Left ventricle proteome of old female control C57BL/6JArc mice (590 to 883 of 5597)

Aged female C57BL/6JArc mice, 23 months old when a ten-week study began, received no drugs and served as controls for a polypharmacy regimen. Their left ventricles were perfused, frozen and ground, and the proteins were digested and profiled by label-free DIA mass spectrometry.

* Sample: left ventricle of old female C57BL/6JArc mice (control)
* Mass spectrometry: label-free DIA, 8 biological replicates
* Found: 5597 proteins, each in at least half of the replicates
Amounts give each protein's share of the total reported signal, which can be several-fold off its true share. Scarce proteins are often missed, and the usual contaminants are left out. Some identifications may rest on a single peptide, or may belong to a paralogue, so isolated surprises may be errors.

590. Apobec2, C->U-editing enzyme APOBEC-2 — 170 ppm
591. Sspn, Sarcospan — 170 ppm
592. H2az1/H2az2, Histone H2A.Z — 170 ppm
593. Cox17, Cytochrome c oxidase copper chaperone — 170 ppm
594. Jph2, Junctophilin-2 — 170 ppm
595. Glud1, Glutamate dehydrogenase 1, mitochondrial — 170 ppm
596. Tomm40, Mitochondrial import receptor subunit TOM40 homolog — 170 ppm
597. Cyb5b, Cytochrome b5 type B — 170 ppm
598. Smim20, Small integral membrane protein 20 — 170 ppm
599. Nit2, Omega-amidase NIT2 — 170 ppm
600. Rps3a, Small ribosomal subunit protein eS1 — 170 ppm
601. Actr1a, Alpha-centractin — 170 ppm
602. C3, Complement C3 — 170 ppm
603. Eef1b, Elongation factor 1-beta — 170 ppm
604. Rpl10a, Large ribosomal subunit protein uL1 — 170 ppm
605. Sgca, Alpha-sarcoglycan — 170 ppm
606. Bphl, Serine hydrolase BPHL — 170 ppm
607. Ube2v1, Ubiquitin-conjugating enzyme E2 variant 1 — 160 ppm
608. Macf1, Microtubule-actin cross-linking factor 1, isoforms 1/2/3/4 — 160 ppm
609. Endog, Endonuclease G, mitochondrial — 160 ppm
610. Akr1b7, Aldo-keto reductase family 1 member B7 — 160 ppm
611. Camk2d, Calcium/calmodulin-dependent protein kinase type II subunit delta — 160 ppm
612. Rpl11, Large ribosomal subunit protein uL5 — 160 ppm
613. Dctn2, Dynactin subunit 2 — 160 ppm
614. Sccpdh, Saccharopine dehydrogenase-like oxidoreductase — 160 ppm
615. Dmd, Dystrophin — 160 ppm
616. Ndufab1, Acyl carrier protein, mitochondrial — 160 ppm
617. Txnl1, Thioredoxin-like protein 1 — 160 ppm
618. Ppp1cb, Serine/threonine-protein phosphatase PP1-beta catalytic subunit — 160 ppm
619. Ptgr3, Prostaglandin reductase-3 — 160 ppm
620. Coq7, NADPH-dependent 3-demethoxyubiquinone 3-hydroxylase, mitochondrial — 160 ppm
621. Cct2, T-complex protein 1 subunit beta — 160 ppm
622. Eloc, Elongin-C — 160 ppm
623. Lum, Lumican — 160 ppm
624. Gpx1, Glutathione peroxidase 1 — 160 ppm
625. Rps5, Small ribosomal subunit protein uS7 — 160 ppm
626. Tpm3, Tropomyosin alpha-3 chain — 160 ppm
627. Crip1, Cysteine-rich protein 1 — 160 ppm
628. Psmb1, Proteasome subunit beta type-1 — 160 ppm
629. Rpl27, Large ribosomal subunit protein eL27 — 160 ppm
630. Dnm1l, Dynamin-1-like protein — 160 ppm
631. Timm44, Mitochondrial import inner membrane translocase subunit TIM44 — 160 ppm
632. Rpl30, Large ribosomal subunit protein eL30 — 160 ppm
633. Calm1/Calm2/Calm3, Calmodulin-1 — 160 ppm
634. Tsfm, Elongation factor Ts, mitochondrial — 160 ppm
635. Rpl31, Large ribosomal subunit protein eL31 — 160 ppm
636. P4hb, Protein disulfide-isomerase — 160 ppm
637. Rps17, Small ribosomal subunit protein eS17 — 160 ppm
638. Rpl12, Large ribosomal subunit protein uL11 — 160 ppm
639. Pm20d2, Xaa-Arg dipeptidase — 160 ppm
640. Eef1a1, Elongation factor 1-alpha 1 — 160 ppm
641. Rpl36, Large ribosomal subunit protein eL36 — 160 ppm
642. Fau, Ubiquitin-like FUBI-ribosomal protein eS30 fusion protein — 160 ppm
643. Tmem65, Transmembrane protein 65 — 160 ppm
644. Msrb2, Methionine-R-sulfoxide reductase B2, mitochondrial — 160 ppm
645. Bcl2l13, Bcl-2-like protein 13 — 150 ppm
646. St13, Hsc70-interacting protein — 150 ppm
647. Pcmt1, Protein-L-isoaspartate(D-aspartate) O-methyltransferase — 150 ppm
648. Cmc2, COX assembly mitochondrial protein 2 homolog — 150 ppm
649. Suox, Sulfite oxidase, mitochondrial — 150 ppm
650. Ybx1, Y-box-binding protein 1 — 150 ppm
651. Fhl1, Four and a half LIM domains protein 1 — 150 ppm
652. Synpo, Synaptopodin — 150 ppm
653. Axl, Tyrosine-protein kinase receptor UFO — 150 ppm, found in 5 of 8
654. Gpd1l, Glycerol-3-phosphate dehydrogenase 1-like protein — 150 ppm
655. Actn4, Alpha-actinin-4 — 150 ppm
656. Rps20, Small ribosomal subunit protein uS10 — 150 ppm
657. Rps12, Small ribosomal subunit protein eS12 — 150 ppm
658. Arf2, ADP-ribosylation factor 2 — 150 ppm
659. Pgm5, Phosphoglucomutase-like protein 5 — 150 ppm
660. Psmb6, Proteasome subunit beta type-6 — 150 ppm
661. Gatc, Glutamyl-tRNA(Gln) amidotransferase subunit C, mitochondrial — 150 ppm
662. Crocc, Rootletin — 150 ppm
663. Dmac1, Distal membrane-arm assembly complex protein 1 — 150 ppm
664. Tubb2a, Tubulin beta-2A chain — 150 ppm
665. Ahcy, Adenosylhomocysteinase — 150 ppm
666. Pmpcb, Mitochondrial-processing peptidase subunit beta — 150 ppm
667. Hsd17b4, Peroxisomal multifunctional enzyme type 2 — 150 ppm
668. Snta1, Alpha-1-syntrophin — 150 ppm
669. Rpl13a, Large ribosomal subunit protein uL13 — 150 ppm
670. Rras2, Ras-related protein R-Ras2 — 150 ppm
671. Rplp0, Large ribosomal subunit protein uL10 — 150 ppm
672. Asrgl1, Isoaspartyl peptidase/L-asparaginase — 150 ppm
673. Uvrag, UV radiation resistance-associated protein — 150 ppm
674. Hnrnpa3, Heterogeneous nuclear ribonucleoprotein A3 — 150 ppm
675. Cep290, Centrosomal protein of 290 kDa — 150 ppm
676. Tmem126a, Transmembrane protein 126A — 150 ppm
677. Acsf2, Medium-chain acyl-CoA ligase ACSF2, mitochondrial — 150 ppm
678. Abcb8, Mitochondrial potassium channel ATP-binding subunit — 140 ppm
679. Dhrs7c, Dehydrogenase/reductase SDR family member 7C — 140 ppm
680. Tpm2, Tropomyosin beta chain — 140 ppm
681. Snf8, Vacuolar-sorting protein SNF8 — 140 ppm
682. Rtn4, Reticulon-4 — 140 ppm
683. Hspa4, Heat shock 70 kDa protein 4 — 140 ppm
684. Sgcg, Gamma-sarcoglycan — 140 ppm
685. Mtx1, Metaxin-1 — 140 ppm
686. Topbp1, DNA topoisomerase 2-binding protein 1 — 140 ppm
687. Mcee, Methylmalonyl-CoA epimerase, mitochondrial — 140 ppm
688. Rps23, Small ribosomal subunit protein uS12 — 140 ppm
689. Phka2, Phosphorylase b kinase regulatory subunit alpha, liver isoform — 140 ppm
690. Taldo1, Transaldolase — 140 ppm
691. Actr2, Actin-related protein 2 — 140 ppm
692. Ddx5, Probable ATP-dependent RNA helicase DDX5 — 140 ppm
693. Fgg, Fibrinogen gamma chain — 140 ppm
694. S100a1, Protein S100-A1 — 140 ppm
695. Pmpca, Mitochondrial-processing peptidase subunit alpha — 140 ppm
696. Ndufaf3, NADH dehydrogenase [ubiquinone] 1 alpha subcomplex assembly factor 3 — 140 ppm
697. Rtn3, Reticulon-3 — 140 ppm
698. Rps7, Small ribosomal subunit protein eS7 — 140 ppm
699. Ghitm, Growth hormone-inducible transmembrane protein — 140 ppm
700. Psme1, Proteasome activator complex subunit 1 — 140 ppm
701. Fam210a, Protein FAM210A — 140 ppm
702. Gbe1, 1,4-alpha-glucan-branching enzyme — 140 ppm
703. Dguok, Deoxyguanosine kinase, mitochondrial — 140 ppm
704. Tmem143, Transmembrane protein 143 — 140 ppm
705. Agpat3, 1-acyl-sn-glycerol-3-phosphate acyltransferase gamma — 140 ppm
706. Pdia6, Protein disulfide-isomerase A6 — 140 ppm
707. Rab1a, Ras-related protein Rab-1A — 140 ppm
708. Tpt1, Translationally-controlled tumor protein — 140 ppm
709. Vcan, Versican core protein — 140 ppm
710. Rpl17, Large ribosomal subunit protein uL22 — 140 ppm
711. Mrrf, Ribosome-recycling factor, mitochondrial — 140 ppm
712. Mrpl12, Large ribosomal subunit protein bL12m — 140 ppm
713. Slc4a1, Band 3 anion transport protein — 140 ppm
714. Sirt5, NAD-dependent protein deacylase sirtuin-5, mitochondrial — 130 ppm
715. Stom, Stomatin — 130 ppm
716. Poglut1, Protein O-glucosyltransferase 1 — 130 ppm
717. Cand2, Cullin-associated NEDD8-dissociated protein 2 — 130 ppm
718. Sar1b, Small COPII coat GTPase SAR1B — 130 ppm
719. Glrx3, Glutaredoxin-3 — 130 ppm
720. Prkar1a, cAMP-dependent protein kinase type I-alpha regulatory subunit — 130 ppm
721. Arl6ip5, PRA1 family protein 3 — 130 ppm
722. Bcam, Basal cell adhesion molecule — 130 ppm
723. Fech, Ferrochelatase, mitochondrial — 130 ppm
724. Cyb5r3, NADH-cytochrome b5 reductase 3 — 130 ppm
725. Gmpr, GMP reductase 1 — 130 ppm
726. Maoa, Amine oxidase [flavin-containing] A — 130 ppm
727. Dpysl2, Dihydropyrimidinase-related protein 2 — 130 ppm
728. Col6a2, Collagen alpha-2(VI) chain — 130 ppm
729. Pc, Pyruvate carboxylase, mitochondrial — 130 ppm
730. Gys1, Glycogen [starch] synthase, muscle — 130 ppm
731. Rpl35, Large ribosomal subunit protein uL29 — 130 ppm
732. Ly6c1, Lymphocyte antigen 6C1 — 130 ppm, found in 7 of 8
733. Rab14, Ras-related protein Rab-14 — 130 ppm
734. Cisd3, CDGSH iron-sulfur domain-containing protein 3, mitochondrial — 130 ppm
735. Gart, Trifunctional purine biosynthetic protein adenosine-3 — 130 ppm
736. Apoa2, Apolipoprotein A-II — 130 ppm
737. Lap3, Cytosol aminopeptidase — 130 ppm
738. Dag1, Dystroglycan 1 — 130 ppm
739. Tns1, Tensin-1 — 130 ppm
740. Slc2a4, Solute carrier family 2, facilitated glucose transporter member 4 — 130 ppm
741. Slirp, SRA stem-loop-interacting RNA-binding protein, mitochondrial — 130 ppm
742. Tecrl, Trans-2,3-enoyl-CoA reductase-like — 130 ppm
743. Pafah1b1, Platelet-activating factor acetylhydrolase IB subunit beta — 130 ppm
744. Adhfe1, Hydroxyacid-oxoacid transhydrogenase, mitochondrial — 130 ppm
745. P06330, Ig heavy chain V region AC38 205.12 — 130 ppm
746. Cltc, Clathrin heavy chain 1 — 130 ppm
747. Anxa7, Annexin A7 — 130 ppm
748. Cct3, T-complex protein 1 subunit gamma — 130 ppm
749. Nt5c3a, Cytosolic 5'-nucleotidase 3A — 130 ppm
750. Ssbp1, Single-stranded DNA-binding protein, mitochondrial — 130 ppm
751. Rps11, Small ribosomal subunit protein uS17 — 130 ppm
752. Cct7, T-complex protein 1 subunit eta — 130 ppm
753. Arl8b, ADP-ribosylation factor-like protein 8B — 130 ppm
754. Hnrnpab, Heterogeneous nuclear ribonucleoprotein A/B — 130 ppm
755. Eppk1, Epiplakin — 130 ppm
756. Psma5, Proteasome subunit alpha type-5 — 130 ppm
757. Acaa1a, 3-ketoacyl-CoA thiolase A, peroxisomal — 120 ppm
758. Ube2d3, Ubiquitin-conjugating enzyme E2 D3 — 120 ppm
759. Rplp2, Large ribosomal subunit protein P2 — 120 ppm
760. Tfam, Transcription factor A, mitochondrial — 120 ppm
761. L2hgdh, L-2-hydroxyglutarate dehydrogenase, mitochondrial — 120 ppm
762. Rpl4, Large ribosomal subunit protein uL4 — 120 ppm
763. Rpl34, Large ribosomal subunit protein eL34 — 120 ppm
764. Ndufaf4, NADH dehydrogenase [ubiquinone] 1 alpha subcomplex assembly factor 4 — 120 ppm
765. Ube2l3, Ubiquitin-conjugating enzyme E2 L3 — 120 ppm
766. Apoh, Beta-2-glycoprotein 1 — 120 ppm
767. Psma6, Proteasome subunit alpha type-6 — 120 ppm
768. Isca2, Iron-sulfur cluster assembly 2 homolog, mitochondrial — 120 ppm
769. Acp1, Low molecular weight phosphotyrosine protein phosphatase — 120 ppm
770. Serbp1, SERPINE1 mRNA-binding protein 1 — 120 ppm
771. Psma7, Proteasome subunit alpha type-7 — 120 ppm
772. Rps27, Small ribosomal subunit protein eS27 — 120 ppm
773. Slc8a1, Sodium/calcium exchanger 1 — 120 ppm
774. Vps35, Vacuolar protein sorting-associated protein 35 — 120 ppm
775. Mrpl9, Large ribosomal subunit protein bL9m — 120 ppm
776. Tango2, Transport and Golgi organization 2 homolog — 120 ppm
777. Ddx3x, ATP-dependent RNA helicase DDX3X — 120 ppm
778. Timm50, Mitochondrial import inner membrane translocase subunit TIM50 — 120 ppm
779. Rtn4ip1, NAD(P)H oxidoreductase RTN4IP1, mitochondrial — 120 ppm
780. Tagln, Transgelin — 120 ppm
781. Psmd14, 26S proteasome non-ATPase regulatory subunit 14 — 120 ppm
782. Hmgb1, High mobility group protein B1 — 120 ppm
783. Nap1l4, Nucleosome assembly protein 1-like 4 — 120 ppm
784. Hnrnpd, Heterogeneous nuclear ribonucleoprotein D0 — 120 ppm
785. Mcts1, Malignant T-cell-amplified sequence 1 — 120 ppm
786. Sumo2, Small ubiquitin-related modifier 2 — 120 ppm
787. Psma4, Proteasome subunit alpha type-4 — 120 ppm
788. Glod4, Glyoxalase domain-containing protein 4 — 120 ppm
789. Ca1, Carbonic anhydrase 1 — 120 ppm
790. Txnrd2, Thioredoxin reductase 2, mitochondrial — 120 ppm
791. Cct4, T-complex protein 1 subunit delta — 120 ppm
792. Map4, Microtubule-associated protein 4 — 120 ppm
793. Sh3bgr, SH3 domain-binding glutamic acid-rich protein — 120 ppm
794. Gask1b, Golgi-associated kinase 1B — 120 ppm, found in 4 of 8
795. Mapt, Microtubule-associated protein tau — 120 ppm
796. Rpl5, Large ribosomal subunit protein uL18 — 120 ppm
797. Pacsin3, Protein kinase C and casein kinase II substrate protein 3 — 120 ppm
798. Ppib, Peptidyl-prolyl cis-trans isomerase B — 120 ppm
799. Rpl36a, Large ribosomal subunit protein eL42 — 120 ppm
800. Taco1, Translational activator of cytochrome c oxidase 1 — 120 ppm
801. Psmc3, 26S proteasome regulatory subunit 6A — 120 ppm
802. Dars1, Aspartate--tRNA ligase, cytoplasmic — 120 ppm
803. Pfkl, ATP-dependent 6-phosphofructokinase, liver type — 120 ppm
804. Naxd, ATP-dependent (S)-NAD(P)H-hydrate dehydratase — 120 ppm
805. Tmem205, Transmembrane protein 205 — 120 ppm
806. Paics, Bifunctional phosphoribosylaminoimidazole carboxylase/phosphoribosylaminoimidazole succinocarboxamide synthetase — 120 ppm
807. Anp32a, Acidic leucine-rich nuclear phosphoprotein 32 family member A — 120 ppm
808. Rab6a, Ras-related protein Rab-6A — 120 ppm
809. Sgcd, Delta-sarcoglycan — 120 ppm
810. Cct5, T-complex protein 1 subunit epsilon — 120 ppm
811. Synpo2l, Synaptopodin 2-like protein — 120 ppm
812. Nipa1, Magnesium transporter NIPA1 — 110 ppm
813. Cdc42, Cell division control protein 42 homolog — 110 ppm
814. Ndufa1, NADH dehydrogenase [ubiquinone] 1 alpha subcomplex subunit 1 — 110 ppm
815. Rps16, Small ribosomal subunit protein uS9 — 110 ppm
816. Cc2d1b, Coiled-coil and C2 domain-containing protein 1B — 110 ppm
817. Gstz1, Maleylacetoacetate isomerase — 110 ppm
818. Stard8, StAR-related lipid transfer protein 8 — 110 ppm
819. Anxa3, Annexin A3 — 110 ppm
820. Rab7a, Ras-related protein Rab-7a — 110 ppm
821. Tecr, Very-long-chain enoyl-CoA reductase — 110 ppm
822. Fblim1, Filamin-binding LIM protein 1 — 110 ppm
823. Tln2, Talin-2 — 110 ppm
824. Npepps, Puromycin-sensitive aminopeptidase — 110 ppm
825. Pygl, Glycogen phosphorylase, liver form — 110 ppm
826. Mlip, Muscular LMNA-interacting protein — 110 ppm
827. Cyb5a, Cytochrome b5 — 110 ppm
828. Gc, Vitamin D-binding protein — 110 ppm
829. Psmc4, 26S proteasome regulatory subunit 6B — 110 ppm
830. Anxa11, Annexin A11 — 110 ppm
831. Fah, Fumarylacetoacetase — 110 ppm
832. Myl12b, Myosin regulatory light chain 12B — 110 ppm
833. Dnpep, Aspartyl aminopeptidase — 110 ppm
834. Col15a1, Collagen alpha-1(XV) chain — 110 ppm
835. Cndp2, Cytosolic non-specific dipeptidase — 110 ppm
836. Slc25a40, Mitochondrial glutathione transporter SLC25A40 — 110 ppm
837. Agk, Acylglycerol kinase, mitochondrial — 110 ppm
838. Psmc5, 26S proteasome regulatory subunit 8 — 110 ppm
839. Abcb7, Iron-sulfur clusters transporter ABCB7, mitochondrial — 110 ppm
840. Usp5, Ubiquitin carboxyl-terminal hydrolase 5 — 110 ppm
841. Ppa1, Inorganic pyrophosphatase — 110 ppm
842. Hmgcl, Hydroxymethylglutaryl-CoA lyase, mitochondrial — 110 ppm
843. Fahd1, Oxaloacetate tautomerase FAHD1, mitochondrial — 110 ppm
844. Npm1, Nucleophosmin — 110 ppm
845. Ltf, Lactotransferrin — 110 ppm
846. Rpl32, Large ribosomal subunit protein eL32 — 110 ppm
847. Ephx1, Epoxide hydrolase 1 — 110 ppm
848. Htra2, Serine protease HTRA2, mitochondrial — 110 ppm
849. Eif4a2, Eukaryotic initiation factor 4A-II — 110 ppm
850. mt-Co3, Cytochrome c oxidase subunit 3 — 110 ppm
851. Pacsin2, Protein kinase C and casein kinase substrate in neurons protein 2 — 110 ppm
852. Apoe, Apolipoprotein E — 110 ppm
853. Eif4h, Eukaryotic translation initiation factor 4H — 100 ppm
854. Flna, Filamin-A — 100 ppm
855. Vamp3, Vesicle-associated membrane protein 3 — 100 ppm
856. Ndufaf2, NADH dehydrogenase [ubiquinone] 1 alpha subcomplex assembly factor 2 — 100 ppm
857. F2, Prothrombin — 100 ppm
858. Fabp1, Fatty acid-binding protein, liver — 100 ppm
859. Ptgds, Prostaglandin-H2 D-isomerase — 100 ppm
860. Tmpo, Lamina-associated polypeptide 2, isoforms beta/delta/epsilon/gamma — 100 ppm
861. Chpt1, Cholinephosphotransferase 1 — 100 ppm
862. Psma3, Proteasome subunit alpha type-3 — 100 ppm
863. Nqo2, Ribosyldihydronicotinamide dehydrogenase [quinone] — 100 ppm
864. Hccs, Holocytochrome c-type synthase — 100 ppm
865. Fitm1, Fat storage-inducing transmembrane protein 1 — 100 ppm
866. Echdc2, Enoyl-CoA hydratase domain-containing protein 2, mitochondrial — 100 ppm
867. Art3, Ecto-ADP-ribosyltransferase 3 — 100 ppm
868. Slc27a1, Long-chain fatty acid transport protein 1 — 100 ppm
869. Ctnnb1, Catenin beta-1 — 100 ppm
870. Klhl41, Kelch-like protein 41 — 100 ppm
871. Nudt2, Bis(5'-nucleosyl)-tetraphosphatase [asymmetrical] — 100 ppm
872. Mmab, Corrinoid adenosyltransferase MMAB — 100 ppm
873. Idh1, Isocitrate dehydrogenase [NADP] cytoplasmic — 100 ppm
874. Sri, Sorcin — 100 ppm
875. Nexn, Nexilin — 100 ppm
876. Ptges3, Prostaglandin E synthase 3 — 100 ppm
877. Bri3bp, BRI3-binding protein — 100 ppm
878. Tln1, Talin-1 — 100 ppm
879. Mgst1, Microsomal glutathione S-transferase 1 — 99 ppm
880. Myadm, Myeloid-associated differentiation marker — 99 ppm
881. Sema4b, Semaphorin-4B — 99 ppm
882. Itgb1, Integrin beta-1 — 99 ppm
883. Sord, Sorbitol dehydrogenase — 99 ppm